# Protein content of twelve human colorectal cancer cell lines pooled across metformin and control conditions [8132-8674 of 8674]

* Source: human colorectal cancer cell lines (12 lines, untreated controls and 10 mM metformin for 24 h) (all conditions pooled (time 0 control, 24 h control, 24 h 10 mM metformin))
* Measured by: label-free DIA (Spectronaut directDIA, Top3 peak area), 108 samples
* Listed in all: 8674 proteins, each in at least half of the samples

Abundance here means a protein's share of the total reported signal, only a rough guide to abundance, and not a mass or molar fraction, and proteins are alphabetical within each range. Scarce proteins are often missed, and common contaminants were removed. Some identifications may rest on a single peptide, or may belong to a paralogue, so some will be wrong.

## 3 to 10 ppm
gene	protein_name
ABHD3	Phospholipase ABHD3
ANKS3	Ankyrin repeat and SAM domain-containing protein 3
APLF	Aprataxin and PNK-like factor
APOBR	Apolipoprotein B receptor
ARHGAP11A	Rho GTPase-activating protein 11A
ARID5B	AT-rich interactive domain-containing protein 5B
ARMCX5	Armadillo repeat-containing X-linked protein 5
ARSD	Arylsulfatase D
ASTE1	Single-strand DNA endonuclease ASTE1
ASXL1	Polycomb group protein ASXL1
C6orf136	Uncharacterized protein C6orf136
CCP110	Centriolar coiled-coil protein of 110 kDa
CENPC	Centromere protein C
CENPI	Centromere protein I
CHIC2	Cysteine-rich hydrophobic domain-containing protein 2
CHPF2	Chondroitin sulfate glucuronyltransferase
CKAP2L	Cytoskeleton-associated protein 2-like
CYP2C18	Cytochrome P450 2C18
DEPDC7	DEP domain-containing protein 7
DTWD1	tRNA-uridine aminocarboxypropyltransferase 1
EGFL7	Epidermal growth factor-like protein 7
EPC1	Enhancer of polycomb homolog 1
FAM210B	Protein FAM210B, mitochondrial
FAM222B	Protein FAM222B
FANCG	Fanconi anemia group G protein
FBXW2	F-box/WD repeat-containing protein 2
FGGY	FGGY carbohydrate kinase domain-containing protein
FHL1	Four and a half LIM domains protein 1
FMN1	Formin-1
FOXC1	Forkhead box protein C1
FRMD4A	FERM domain-containing protein 4A
FUOM	Fucose mutarotase
FXYD5	FXYD domain-containing ion transport regulator 5
GEM	GTP-binding protein GEM
GLI2	Zinc finger protein GLI2
HECTD4	Probable E3 ubiquitin-protein ligase HECTD4
HYCC1	Hyccin
IBTK	Inhibitor of Bruton tyrosine kinase
ICE2	Little elongation complex subunit 2
IFI44L	Interferon-induced protein 44-like
IQSEC2	IQ motif and SEC7 domain-containing protein 2
KDM5B	Lysine-specific demethylase 5B
KRTCAP2	Dolichyl-diphosphooligosaccharide--protein glycosyltransferase subunit KCP2
LIPE	Hormone-sensitive lipase
LPAR2	Lysophosphatidic acid receptor 2
LRP5	Low-density lipoprotein receptor-related protein 5
MACIR	Macrophage immunometabolism regulator
MAZ	Myc-associated zinc finger protein
MCTP2	Multiple C2 and transmembrane domain-containing protein 2
MMACHC	Cyanocobalamin reductase / alkylcobalamin dealkylase
MUS81	Structure-specific endonuclease subunit MUS81
NAPEPLD	N-acyl-phosphatidylethanolamine-hydrolyzing phospholipase D
NRCAM	Neuronal cell adhesion molecule
OTUB2	Ubiquitin thioesterase OTUB2
PCGF3	Polycomb group RING finger protein 3
PEAK1	Inactive tyrosine-protein kinase PEAK1
PHF1	PHD finger protein 1
PHLDB3	Pleckstrin homology-like domain family B member 3
PIMREG	Protein PIMREG
PLD2	Phospholipase D2
PLXNB1	Plexin-B1
POLL	DNA polymerase lambda
POLR2J/POLR2J2/POLR2J3	DNA-directed RNA polymerase II subunit RPB11-a
PTPRM	Receptor-type tyrosine-protein phosphatase mu
RECQL4	ATP-dependent DNA helicase Q4
RFLNA	Refilin-A
RIPK4	Receptor-interacting serine/threonine-protein kinase 4
RNF216	E3 ubiquitin-protein ligase RNF216
RNF41	E3 ubiquitin-protein ligase NRDP1
SELENOP	Selenoprotein P
SEMA4G	Semaphorin-4G
SERPINB7	Serpin B7
SIRT7	NAD-dependent protein deacetylase sirtuin-7
SLC25A36	Solute carrier family 25 member 36
SLC2A8	Solute carrier family 2, facilitated glucose transporter member 8
SLC35C2	Solute carrier family 35 member C2
SMIM26	Small integral membrane protein 26
SNX29	Sorting nexin-29
SPRED2	Sprouty-related, EVH1 domain-containing protein 2
SRCIN1	SRC kinase signaling inhibitor 1
SYT7	Synaptotagmin-7
TENT2	Poly(A) RNA polymerase GLD2
TFAP2A	Transcription factor AP-2-alpha
TLR3	Toll-like receptor 3
TM2D1	TM2 domain-containing protein 1
TMEM35B	Transmembrane protein 35B
TNFRSF10D	Tumor necrosis factor receptor superfamily member 10D
TRIM59	Tripartite motif-containing protein 59
TSNARE1	t-SNARE domain-containing protein 1
TSPAN9	Tetraspanin-9
UGGT2	UDP-glucose:glycoprotein glucosyltransferase 2
USP30	Ubiquitin carboxyl-terminal hydrolase 30
VDR	Vitamin D3 receptor
WDFY3	WD repeat and FYVE domain-containing protein 3
WWC3	Protein WWC3
ZNF121	Zinc finger protein 121
ZNF195	Zinc finger protein 195
ZNF644	Zinc finger protein 644
ZSCAN26	Zinc finger and SCAN domain-containing protein 26
ZXDC	Zinc finger protein ZXDC
ZZZ3	ZZ-type zinc finger-containing protein 3

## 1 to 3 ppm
gene	description
AASDH	Beta-alanine-activating enzyme
ABHD2	Monoacylglycerol lipase ABHD2
ABLIM3	Actin-binding LIM protein 3
ADARB1	Double-stranded RNA-specific editase 1
ADCY9	Adenylate cyclase type 9
ADIPOR1	Adiponectin receptor protein 1
ADNP2	Activity-dependent neuroprotector homeobox protein 2
ADPRM	Manganese-dependent ADP-ribose/CDP-alcohol diphosphatase
AKT3	RAC-gamma serine/threonine-protein kinase
ALKBH7	Alpha-ketoglutarate-dependent dioxygenase alkB homolog 7, mitochondrial
ALMS1	Centrosome-associated protein ALMS1
AMD1	S-adenosylmethionine decarboxylase proenzyme
AMER1	APC membrane recruitment protein 1
AMY2B	Alpha-amylase 2B
ANKRD39	Ankyrin repeat domain-containing protein 39
ANKRD44	Serine/threonine-protein phosphatase 6 regulatory ankyrin repeat subunit B
APOL1	Apolipoprotein L1
ARAP2	Arf-GAP with Rho-GAP domain, ANK repeat and PH domain-containing protein 2
ARF1	ADP-ribosylation factor 1
ARHGAP19	Rho GTPase-activating protein 19
ARHGEF17	Rho guanine nucleotide exchange factor 17
ARMC7	Armadillo repeat-containing protein 7
AS3MT	Arsenite methyltransferase
ASB1	Ankyrin repeat and SOCS box protein 1
ASPHD1	Aspartate beta-hydroxylase domain-containing protein 1
ATF6	Cyclic AMP-dependent transcription factor ATF-6 alpha
ATL1	Atlastin-1
ATP7B	Copper-transporting ATPase 2
ATXN7	Ataxin-7
AZI2	5-azacytidine-induced protein 2
BAZ2B	Bromodomain adjacent to zinc finger domain protein 2B
BBS2	BBSome complex member BBS2
BCOR	BCL-6 corepressor
BLZF1	Golgin-45
BMP7	Bone morphogenetic protein 7
BMPR2	Bone morphogenetic protein receptor type-2
BNIP3L	BCL2/adenovirus E1B 19 kDa protein-interacting protein 3-like
BRIP1	Fanconi anemia group J protein
BRK1	Protein BRICK1
BTBD9	BTB/POZ domain-containing protein 9
C11orf52	Uncharacterized protein C11orf52
C18orf21	UPF0711 protein C18orf21
C18orf32	UPF0729 protein C18orf32
C1orf159	Uncharacterized protein C1orf159
C2CD3	C2 domain-containing protein 3
CACNB3	Voltage-dependent L-type calcium channel subunit beta-3
CAMKK1	Calcium/calmodulin-dependent protein kinase kinase 1
CARD6	Caspase recruitment domain-containing protein 6
CDC7	Cell division cycle 7-related protein kinase
CDK10	Cyclin-dependent kinase 10
CDKN1C	Cyclin-dependent kinase inhibitor 1C
CDKN2B	Cyclin-dependent kinase 4 inhibitor B
CEP20	Centrosomal protein 20
CEP72	Centrosomal protein of 72 kDa
CEP83	Centrosomal protein of 83 kDa
CEP95	Centrosomal protein of 95 kDa
CES3	Carboxylesterase 3
CGREF1	Cell growth regulator with EF hand domain protein 1
CHSY3	Chondroitin sulfate synthase 3
CLK4	Dual specificity protein kinase CLK4
CLUAP1	Clusterin-associated protein 1
CNNM2	Metal transporter CNNM2
CNTN1	Contactin-1
CNTROB	Centrobin
COL1A2	Collagen alpha-2(I) chain
COX10	Protoheme IX farnesyltransferase, mitochondrial
COX6A1	Cytochrome c oxidase subunit 6A1, mitochondrial
CP	Ceruloplasmin
CPAP	Centrosomal P4.1-associated protein
CPEB2/CPEB3	Cytoplasmic polyadenylation element-binding protein 2
CPN1	Carboxypeptidase N catalytic chain
CRACDL	CRACD-like protein
CRACR2A	EF-hand calcium-binding domain-containing protein 4B
CRACR2B	EF-hand calcium-binding domain-containing protein 4A
CSF1	Macrophage colony-stimulating factor 1
CSGALNACT2	Chondroitin sulfate N-acetylgalactosaminyltransferase 2
CTC1	CST complex subunit CTC1
CYP2U1	Cytochrome P450 2U1
DDIT3	DNA damage-inducible transcript 3 protein
DEF8	Differentially expressed in FDCP 8 homolog
DENND2B	DENN domain-containing protein 2B
DENND4B	DENN domain-containing protein 4B
DHRS13	Dehydrogenase/reductase SDR family member 13
DHX58	ATP-dependent RNA helicase DHX58
DNAJC12	DnaJ homolog subfamily C member 12
DONSON	Protein downstream neighbor of Son
DPY19L3	Protein C-mannosyl-transferase DPY19L3
DSTYK	Dual serine/threonine and tyrosine protein kinase
DUSP22	Dual specificity protein phosphatase 22
DYNC2LI1	Cytoplasmic dynein 2 light intermediate chain 1
E2F5	Transcription factor E2F5
E2F8	Transcription factor E2F8
EEIG1	Early estrogen-induced gene 1 protein
EGR1	Early growth response protein 1
ENPP5	Ectonucleotide pyrophosphatase/phosphodiesterase family member 5
ENTPD4	Ectonucleoside triphosphate diphosphohydrolase 4
ERICH5	Glutamate-rich protein 5
ETV4	ETS translocation variant 4
EVI5L	EVI5-like protein
FAM110A	Protein FAM110A
FAM131B	Protein FAM131B
FAM193A	Protein FAM193A
FAM193B	Protein FAM193B
FAM199X	Protein FAM199X
FAM200C	Protein FAM200C
FAM219B	Protein FAM219B
FBXL17	F-box/LRR-repeat protein 17
FBXL19	F-box/LRR-repeat protein 19
FBXL3	F-box/LRR-repeat protein 3
FBXO33	F-box only protein 33
FBXO46	F-box only protein 46
FBXW5	F-box/WD repeat-containing protein 5
FGD6	FYVE, RhoGEF and PH domain-containing protein 6
FMNL3	Formin-like protein 3
FOS	Protein c-Fos
FRAS1	Extracellular matrix organizing protein FRAS1
FSTL3	Follistatin-related protein 3
FUT11	GDP-fucose protein O-fucosyltransferase 4
FZD5	Frizzled-5
GABPB2	GA-binding protein subunit beta-2
GEN1	Flap endonuclease GEN homolog 1
GIMAP2	GTPase IMAP family member 2
GINM1	Glycoprotein integral membrane protein 1
GLS2	Glutaminase liver isoform, mitochondrial
GPATCH2L	G patch domain-containing protein 2-like
GSTO2	Glutathione S-transferase omega-2
GZF1	GDNF-inducible zinc finger protein 1
HECA	Headcase protein homolog
HIVEP2	Transcription factor HIVEP2
HMGCR	3-hydroxy-3-methylglutaryl-coenzyme A reductase
HOXB6	Homeobox protein Hox-B6
HROB	Homologous recombination OB-fold protein
HSCB	Iron-sulfur cluster co-chaperone protein HscB
HSD3B7	3 beta-hydroxysteroid dehydrogenase type 7
HSF2	Heat shock factor protein 2
HTRA1	Serine protease HTRA1
HYI	Putative hydroxypyruvate isomerase
IDNK	Probable gluconokinase
IFT172	Intraflagellar transport protein 172 homolog
IFT43	Intraflagellar transport protein 43 homolog
IFT46	Intraflagellar transport protein 46 homolog
IFT70A	Intraflagellar transport protein 70A
IFT80	Intraflagellar transport protein 80 homolog
IGFBP3	Insulin-like growth factor-binding protein 3
IL32	Interleukin-32
ING4	Inhibitor of growth protein 4
IQCE	IQ domain-containing protein E
ITGB3BP	Centromere protein R
ITPRIP	Inositol 1,4,5-trisphosphate receptor-interacting protein
JAG2	Protein jagged-2
KATNBL1	KATNB1-like protein 1
KCTD15	BTB/POZ domain-containing protein KCTD15
KCTD17	BTB/POZ domain-containing protein KCTD17
KDM2B	Lysine-specific demethylase 2B
KIZ	Centrosomal protein kizuna
KLHL20	Kelch-like protein 20
KMT2E	Inactive histone-lysine N-methyltransferase 2E
KPTN	KICSTOR complex protein kaptin
LHFPL2	LHFPL tetraspan subfamily member 2 protein
LRP4	Low-density lipoprotein receptor-related protein 4
LRR1	Leucine-rich repeat protein 1
LRRC28	Leucine-rich repeat-containing protein 28
LRRC8D	Volume-regulated anion channel subunit LRRC8D
MAML2	Mastermind-like protein 2
MAPDA	N6-Methyl-AMP deaminase
MARCHF7	E3 ubiquitin-protein ligase MARCHF7
MBD4	Methyl-CpG-binding domain protein 4
MBTD1	MBT domain-containing protein 1
MCF2L	Guanine nucleotide exchange factor DBS
MCM10	Protein MCM10 homolog
MCPH1	Microcephalin
MED9	Mediator of RNA polymerase II transcription subunit 9
MEGF9	Multiple epidermal growth factor-like domains protein 9
METAP1D	Methionine aminopeptidase 1D, mitochondrial
MFSD14B	Hippocampus abundant transcript-like protein 1
MIEF2	Mitochondrial dynamics protein MID49
MIER3	Mesoderm induction early response protein 3
MIGA1	Mitoguardin 1
MLLT3	Protein AF-9
MLXIPL	Carbohydrate-responsive element-binding protein
MORC4	MORC family CW-type zinc finger protein 4
MRC2	C-type mannose receptor 2
MRFAP1	MORF4 family-associated protein 1
MROH6	Maestro heat-like repeat-containing protein family member 6
MTF1	Metal regulatory transcription factor 1
MTF2	Metal-response element-binding transcription factor 2
MTRFR	Mitochondrial translation release factor in rescue
MTSS2	Protein MTSS 2
MUC20	Mucin-20
N4BP2L2	NEDD4-binding protein 2-like 2
NAPB	Beta-soluble NSF attachment protein
NAV2	Neuron navigator 2
NDST1	Bifunctional heparan sulfate N-deacetylase/N-sulfotransferase 1
NECTIN3	Nectin-3
NEK4	Serine/threonine-protein kinase Nek4
NPRL2	GATOR1 complex protein NPRL2
NR2C1	Nuclear receptor subfamily 2 group C member 1
NR3C1	Glucocorticoid receptor
NRBP2	Nuclear receptor-binding protein 2
OGN	Mimecan
OSCP1	Protein OSCP1
OTUD3	OTU domain-containing protein 3
PCDHGB5	Protocadherin gamma-B5
PCGF5	Polycomb group RING finger protein 5
PDE7A	High affinity 3',5'-cyclic-AMP phosphodiesterase 7A
PEDS1	Plasmanylethanolamine desaturase 1
PGAP1	GPI inositol-deacylase
PGAP6	Post-GPI attachment to proteins factor 6
PGGHG	Protein-glucosylgalactosylhydroxylysine glucosidase
PHC1	Polyhomeotic-like protein 1
PHF19	PHD finger protein 19
PHLDA3	Pleckstrin homology-like domain family A member 3
PHLPP1	PH domain leucine-rich repeat-containing protein phosphatase 1
PHLPP2	PH domain leucine-rich repeat-containing protein phosphatase 2
PIGQ	Phosphatidylinositol N-acetylglucosaminyltransferase subunit Q
PIGX	GPI alpha-1,4-mannosyltransferase I, stabilizing subunit
PKIB	cAMP-dependent protein kinase inhibitor beta
PLA2G4F	Cytosolic phospholipase A2 zeta
PLAU	Urokinase-type plasminogen activator
PLEKHG1	Pleckstrin homology domain-containing family G member 1
PLEKHN1	Pleckstrin homology domain-containing family N member 1
PLTP	Phospholipid transfer protein
PLXNA3	Plexin-A3
PMS2CL	Protein PMS2CL
POLM	DNA-directed DNA/RNA polymerase mu
POMP	Proteasome maturation protein
PORCN	Protein-serine O-palmitoleoyltransferase porcupine
PPFIA3	Liprin-alpha-3
PPP1R35	Protein phosphatase 1 regulatory subunit 35
PPRC1	Peroxisome proliferator-activated receptor gamma coactivator-related protein 1
PRADC1	Protease-associated domain-containing protein 1
PRAP1	Proline-rich acidic protein 1
PRELID3B	PRELI domain containing protein 3B
PRKCE	Protein kinase C epsilon type
PRKX	cAMP-dependent protein kinase catalytic subunit PRKX
PRODH	Proline dehydrogenase 1, mitochondrial
PRR14L	Protein PRR14L
PRR5L	Proline-rich protein 5-like
PRSS22	Brain-specific serine protease 4
PRSS23	Serine protease 23
PSEN2	Presenilin-2
PTOV1	Prostate tumor-overexpressed gene 1 protein
PXK	PX domain-containing protein kinase-like protein
PXYLP1	2-phosphoxylose phosphatase 1
RAB11FIP3	Rab11 family-interacting protein 3
RAD51D	DNA repair protein RAD51 homolog 4
RBAK	RB-associated KRAB zinc finger protein
RBBP8NL	RBBP8 N-terminal-like protein
RBL2	Retinoblastoma-like protein 2
RBM48	RNA-binding protein 48
RC3H2	Roquin-2
RESF1	Retroelement silencing factor 1
REST	RE1-silencing transcription factor
RFWD3	E3 ubiquitin-protein ligase RFWD3
RFX7	DNA-binding protein RFX7
RGPD1/RGPD2	RANBP2-like and GRIP domain-containing protein 1
RGS12	Regulator of G-protein signaling 12
RINL	Ras and Rab interactor-like protein
RIT1	GTP-binding protein Rit1
RLF	Zinc finger protein Rlf
RNF135	E3 ubiquitin-protein ligase RNF135
RNF168	E3 ubiquitin-protein ligase RNF168
RPS6KC1	Ribosomal protein S6 kinase delta-1
RPUSD1	RNA pseudouridylate synthase domain-containing protein 1
RTEL1	Regulator of telomere elongation helicase 1
RTTN	Rotatin
S100PBP	S100P-binding protein
S1PR2	Sphingosine 1-phosphate receptor 2
SEC14L1	SEC14-like protein 1
SEL1L3	Protein sel-1 homolog 3
SETD1B	Histone-lysine N-methyltransferase SETD1B
SETD6	N-lysine methyltransferase SETD6
SGK2	Serine/threonine-protein kinase Sgk2
SGPP2	Sphingosine-1-phosphate phosphatase 2
SH3BP5	SH3 domain-binding protein 5
SHQ1	Protein SHQ1 homolog
SIMC1	SUMO-interacting motif-containing protein 1
SKIL	Ski-like protein
SLC10A7	Sodium/bile acid cotransporter 7
SLC12A8	Solute carrier family 12 member 8
SLC1A1	Excitatory amino acid transporter 3
SLC36A1	Proton-coupled amino acid transporter 1
SLC43A2	Large neutral amino acids transporter small subunit 4
SLC44A3	Choline transporter-like protein 3
SLX4IP	Protein SLX4IP
SMCR8	Guanine nucleotide exchange protein SMCR8
SMOX	Spermine oxidase
SNAPC3	snRNA-activating protein complex subunit 3
SNAPIN	SNARE-associated protein Snapin
SNRNP35	U11/U12 small nuclear ribonucleoprotein 35 kDa protein
SNX19	Sorting nexin-19
SNX21	Sorting nexin-21
SOCS2	Suppressor of cytokine signaling 2
SPHK2	Sphingosine kinase 2
SPIRE1	Protein spire homolog 1
SPRED1	Sprouty-related, EVH1 domain-containing protein 1
SPRING1	SREBP regulating gene protein
SPRY1	Protein sprouty homolog 1
SPRY2	Protein sprouty homolog 2
SPTB	Spectrin beta chain, erythrocytic
SREBF2	Sterol regulatory element-binding protein 2
SSH2	Protein phosphatase Slingshot homolog 2
SSX2IP	Afadin- and alpha-actinin-binding protein
STARD13	StAR-related lipid transfer protein 13
STK16	Serine/threonine-protein kinase 16
STMN3	Stathmin-3
SULF2	Extracellular sulfatase Sulf-2
SUV39H1	Histone-lysine N-methyltransferase SUV39H1
SYBU	Syntabulin
SYNE3	Nesprin-3
SYNGR3	Synaptogyrin-3
TAF13	Transcription initiation factor TFIID subunit 13
TAFAZZIN	Tafazzin
TATDN2	3'-5' RNA nuclease TATDN2
TBC1D12	TBC1 domain family member 12
TBC1D16	TBC1 domain family member 16
TBC1D25	TBC1 domain family member 25
TBC1D30	TBC1 domain family member 30
TBC1D8	TBC1 domain family member 8
TC2N	Tandem C2 domains nuclear protein
TEC	Tyrosine-protein kinase Tec
TECPR2	Tectonin beta-propeller repeat-containing protein 2
TERF1	Telomeric repeat-binding factor 1
TFCP2L1	Transcription factor CP2-like protein 1
THSD4	Thrombospondin type-1 domain-containing protein 4
TIMM10B	Mitochondrial import inner membrane translocase subunit Tim10 B
TMCC1	Transmembrane and coiled-coil domains protein 1
TMEM127	Transmembrane protein 127
TMEM161B	Transmembrane protein 161B
TMEM175	Endosomal/lysosomal proton channel TMEM175
TMEM200A	Transmembrane protein 200A
TMEM231	Transmembrane protein 231
TMEM260	Protein O-mannosyl-transferase TMEM260
TNFAIP1	BTB/POZ domain-containing adapter for CUL3-mediated RhoA degradation protein 2
TNKS	Poly [ADP-ribose] polymerase tankyrase-1
TPCN2	Two pore channel protein 2
TPGS1	Tubulin polyglutamylase complex subunit 1
TPST2	Protein-tyrosine sulfotransferase 2
TRAF4	TNF receptor-associated factor 4
TRIAP1	TP53-regulated inhibitor of apoptosis 1
TRIB3	Tribbles homolog 3
TRIM37	E3 ubiquitin-protein ligase TRIM37
TRIM68	E3 ubiquitin-protein ligase TRIM68
TRIM8	E3 ubiquitin-protein ligase TRIM8
TROAP	Tastin
TTC22	Tetratricopeptide repeat protein 22
TUSC1	Tumor suppressor candidate gene 1 protein
TXNDC11	Thioredoxin domain-containing protein 11
TYK2	Non-receptor tyrosine-protein kinase TYK2
TYW3	tRNA wybutosine-synthesizing protein 3 homolog
UBE2Q2	Ubiquitin-conjugating enzyme E2 Q2
UBE3D	E3 ubiquitin-protein ligase E3D
UBR3	E3 ubiquitin-protein ligase UBR3
UBXN2A	UBX domain-containing protein 2A
UBXN2B	UBX domain-containing protein 2B
UBXN8	UBX domain-containing protein 8
ULBP3	UL16-binding protein 3
UQCC6	Ubiquinol-cytochrome c reductase complex assembly factor 6
USP1	Ubiquitin carboxyl-terminal hydrolase 1
USP33	Ubiquitin carboxyl-terminal hydrolase 33
VCPKMT	Protein N-lysine methyltransferase METTL21D
VOPP1	WW domain binding protein VOPP1
VPS13B	Intermembrane lipid transfer protein VPS13B
WDR83OS	PAT complex subunit Asterix
WDTC1	WD and tetratricopeptide repeats protein 1
WHR1	Winged helix repair factor 1
WWP1	NEDD4-like E3 ubiquitin-protein ligase WWP1
XPR1	Solute carrier family 53 member 1
YJU2B	Probable splicing factor YJU2B
YY1AP1	YY1-associated protein 1
ZBED3	Zinc finger BED domain-containing protein 3
ZBP1	Z-DNA-binding protein 1
ZBTB14	Zinc finger and BTB domain-containing protein 14
ZBTB17	Zinc finger and BTB domain-containing protein 17
ZBTB38	Zinc finger and BTB domain-containing protein 38
ZBTB4	Zinc finger and BTB domain-containing protein 4
ZBTB9	Zinc finger and BTB domain-containing protein 9
ZC3H10	Zinc finger CCCH domain-containing protein 10
ZC3H6	Zinc finger CCCH domain-containing protein 6
ZDHHC21	Palmitoyltransferase ZDHHC21
ZDHHC4	Palmitoyltransferase ZDHHC4
ZDHHC7	Palmitoyltransferase ZDHHC7
ZFP37	Zinc finger protein 37 homolog
ZMAT5	Zinc finger matrin-type protein 5
ZNF189	Zinc finger protein 189
ZNF22	Zinc finger protein 22
ZNF275	Zinc finger protein 275
ZNF280D	Zinc finger protein 280D
ZNF3	Zinc finger protein 3
ZNF395	Zinc finger protein 395
ZNF460	Zinc finger protein 460
ZNF503	Zinc finger protein 503
ZNF507	Zinc finger protein 507
ZNF516	Zinc finger protein 516
ZNF532	Zinc finger protein 532
ZNF552	Zinc finger protein 552
ZNF597	Zinc finger protein 597
ZNF618	Zinc finger protein 618
ZNF646	Zinc finger protein 646
ZNF652	Zinc finger protein 652
ZNF655	Zinc finger protein 655
ZNF672	Zinc finger protein 672
ZNF845	Zinc finger protein 845
ZNRF1	E3 ubiquitin-protein ligase ZNRF1
ZRSR2	U2 small nuclear ribonucleoprotein auxiliary factor 35 kDa subunit-related protein 2

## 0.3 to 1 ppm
gene	description
ABCC10	ATP-binding cassette sub-family C member 10
ARHGAP23	Rho GTPase-activating protein 23
ARHGAP39	Rho GTPase-activating protein 39
ATAD2B	ATPase family AAA domain-containing protein 2B
BDP1	Transcription factor TFIIIB component B'' homolog
CASP8AP2	CASP8-associated protein 2
CDT1	DNA replication factor Cdt1
CHD9	Chromodomain-helicase-DNA-binding protein 9
EFEMP1	EGF-containing fibulin-like extracellular matrix protein 1
FANCE	Fanconi anemia group E protein
FOXM1	Forkhead box protein M1
GBP3	Guanylate-binding protein 3
IRAK2	Interleukin-1 receptor-associated kinase-like 2
KAT14	Cysteine-rich protein 2-binding protein
KIF18A	Kinesin-like protein KIF18A
LCORL	Ligand-dependent nuclear receptor corepressor-like protein
MCM9	DNA helicase MCM9
METTL25	Probable methyltransferase-like protein 25
MIIP	Migration and invasion-inhibitory protein
MLH3	DNA mismatch repair protein Mlh3
NRIP1	Nuclear receptor-interacting protein 1
PLEKHA4	Pleckstrin homology domain-containing family A member 4
POLE4	DNA polymerase epsilon subunit 4
RNF111	E3 ubiquitin-protein ligase Arkadia
SDR16C5	Epidermal retinol dehydrogenase 2
SLC25A38	Mitochondrial glycine transporter
SLC39A9	Zinc transporter ZIP9
TRMT2B	tRNA (uracil-5-)-methyltransferase homolog B
USP35	Ubiquitin carboxyl-terminal hydrolase 35
WWC2	Protein WWC2
ZKSCAN4	Zinc finger protein with KRAB and SCAN domains 4
ZNF124	Zinc finger protein 124
ZNF16	Zinc finger protein 16
ZNF184	Zinc finger protein 184
ZNF513	Zinc finger protein 513
ZNF526	Zinc finger protein 526
ZNF563	Zinc finger protein 563